Protein NAT1 (APZ42_025682), Daphnia magna

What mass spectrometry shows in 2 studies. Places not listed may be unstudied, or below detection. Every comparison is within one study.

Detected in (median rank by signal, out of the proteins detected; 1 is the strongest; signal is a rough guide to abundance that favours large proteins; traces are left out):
gut [no. 1400 of 5000 (1 study)]
whole body [no. 1400 of 4400 (1 study)]
whole organism [no. 1100 of 2300 (1 study)]